# Coatomer subunit beta' (COPB2) in Bos taurus [P35605]

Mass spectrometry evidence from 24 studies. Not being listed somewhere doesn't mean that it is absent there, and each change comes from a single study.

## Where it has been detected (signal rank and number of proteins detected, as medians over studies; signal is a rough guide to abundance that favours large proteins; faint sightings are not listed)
MDBK cells | rank 200 of 3100 (1 study)
MDBK cells (Bos taurus with Caprine alphaherpesvirus 1) | rank 210 of 3100 (1 study)
rumen epithelium | rank 230 of 3000 (1 study)
arcuate nucleus | rank 300 of 4300 (1 study)
anterior pituitary | rank 280 of 3800 (1 study)
submandibular gland | rank 320 of 3100 (1 study)
testis | rank 400 of 4400 (1 study)
corpus luteum | rank 270 of 1700 (1 study)
myoblasts | rank 490 of 4800 (1 study)
kidney | rank 550 of 5200 (1 study)
granulosa cells | rank 500 of 4100 (1 study)
oocytes | rank 240 of 840 (1 study)
8-12 cell embryo | rank 410 of 1600 (1 study)
endometrial epithelial cells | rank 420 of 1700 (1 study)
cumulus cells | rank 510 of 2100 (1 study)
peripheral blood lymphocytes | rank 480 of 1900 (1 study)
embryo | rank 580 of 1700 (1 study)
blastocyst | rank 710 of 2200 (2 studies, 620 to 790)
4-6 cell embryo | rank 620 of 1600 (1 study)
liver | rank 430 of 720 (1 study)
milk somatic cells | rank 680 of 1500 (1 study)

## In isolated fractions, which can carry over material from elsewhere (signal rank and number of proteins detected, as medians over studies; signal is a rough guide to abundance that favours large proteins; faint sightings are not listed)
uterine fluid, extracellular vesicles | rank 240 of 1600 (2 studies, 110 to 370)
oviduct, decellularized extracellular matrix | rank 640 of 2500 (1 study)

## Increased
culture medium of knee articular cartilage explants from 1-2-week-old calves; TNFα/IL-6/sIL-6R cytokines vs untreated: 5x (n=3)
culture medium of knee articular cartilage explants from 1-2-week-old calves; mechanical injury vs uninjured: 5.4x (n=3)
culture medium of knee articular cartilage explants from 1-2-week-old calves; injury plus cytokines vs untreated: 8.4x (n=3)
small extracellular vesicles isolated by ultracentrifugation from foetal bovine serum; heat inactivation after EV depletion vs heat inactivation before EV depletion: 1.7x (n=3)

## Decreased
corpus luteum of German Fleckvieh dairy cows; estrous cycle day 8-12 vs day 5-7: 1.8x (n=8)